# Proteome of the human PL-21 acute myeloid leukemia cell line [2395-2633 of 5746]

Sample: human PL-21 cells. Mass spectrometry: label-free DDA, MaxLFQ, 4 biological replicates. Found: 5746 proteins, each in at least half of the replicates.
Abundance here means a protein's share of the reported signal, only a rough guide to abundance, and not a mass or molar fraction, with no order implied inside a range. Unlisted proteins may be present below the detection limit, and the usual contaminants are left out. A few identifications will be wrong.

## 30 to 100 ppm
- AAAS
- AARS2
- AATF
- ABR
- ABRAXAS2
- ACBD3
- ACOT2
- ACOX1
- ACSS1
- ADD1
- AP3S1
- APBB1IP
- ARF5
- ARFIP1
- ARHGAP30
- ARHGAP35
- ARIH1
- ARL6IP5
- ARPC1A
- ARRB1
- ASCC2
- ASPSCR1
- ASRGL1
- ATP5PF
- BAX
- BICD2
- BRCC3
- BROX
- BTAF1
- BUD31
- C19orf53
- CCDC25
- CCDC88A
- CCDC91
- CCNT1
- CD47
- CERT1
- CHCHD4
- CHD1
- CHMP2A
- CHMP7
- CHTOP
- CKS1B
- CLPP
- CMAS
- COA7
- COPS6
- COPZ1
- COQ8A
- CSNK1A1/CSNK1A1L
- CUL4B
- CWC15
- DCAF7
- DDI2
- DGKZ
- DHRS7
- DHX29
- DIABLO
- DMXL2
- DNAJB6
- DPM1
- DRAP1
- DRG2
- DUSP12
- EFL1
- EIF2B4
- EIF2B5
- ELP3
- EML3
- ENO2
- ERAP2
- ETFDH
- EXOC2
- EXOC3
- EXOC7
- EXOSC6
- EXOSC8
- FNBP1
- GABPA
- GALK2
- GCLC
- GGA3
- GGH
- GLA
- GLRX
- GLRX5
- GNA13
- GNL1
- GNL3L
- GPHN
- GTF2E2
- GTF3C5
- GUSB
- HACD3
- HECTD1
- HIBADH
- HIBCH
- HLTF
- HSBP1
- HTT
- INCENP
- IRAG2
- ISY1
- ITGA5
- LAIR1
- LAT2
- LGALS9
- LRCH4
- MACROD1
- MARCKSL1
- MAVS
- MRPL13
- MRPL14
- MRPL19
- MRPL39
- MRPL44
- MRPL49
- MRPS16
- MT2A/MT1G
- NAA25
- NAPRT
- NCDN
- NCF4
- NDUFA10
- NDUFA8
- NDUFAF1
- NDUFAF2
- NELFA
- NHLRC2
- NIFK
- NIPSNAP3A
- NOM1
- NOP9
- NRBP1
- NSMAF
- NUCKS1
- NUP37
- OSTC
- PCYT1A
- PHF6
- PHIP
- PHPT1
- PIGT
- PIK3AP1
- PLXNA1
- PNPO
- POLA2
- POLR1D
- POLR1F
- POLR1G
- PPAN
- PPM1B
- PPP1R18
- PPP1R2/PPP1R2B
- PPP6C
- PRAF2
- PRCC
- PRKACB
- PRPF38A
- PRPF38B
- PTBP3
- PTDSS1
- PTPA
- PWP1
- PYM1
- QRICH1
- RAB18
- RANBP9
- RAP2B
- RASGRP2
- RBM12B
- RBPJ
- RCN2
- RETN
- RETSAT
- RFT1
- RMC1
- RNASEH2C
- RNF126
- RNMT
- RPIA
- RPRD1A
- SBNO1
- SCAMP1
- SEC11A
- SEPHS1
- SKIC2
- SKIC3
- SLC25A11
- SLC25A12
- SLC7A5
- SLFN11
- SMAP
- SNX12
- SPTLC1
- SRGAP2
- SSR3
- SSU72
- STING1
- STK24
- STUB1
- SUMO3
- SYNE1
- SYNE3
- SYPL1
- TAP1
- TAP2
- TEX10
- TIMMDC1
- TMA16
- TMED7/TICAM2
- TMEM205
- TMEM30A
- TMEM63A
- TONSL
- TRIM33
- TRIP6
- TSG101
- TTC4
- TXLNG
- TXNDC9
- TXNRD2
- UBA7
- UBE2S
- UBE4A
- UBLCP1
- URB1
- USP8
- VPS16
- VPS33A
- VPS36
- WDR26
- WDR33
- WDR5
- WDR70
- WDR75
- YTHDC1
- ZMYND8
- ZNF622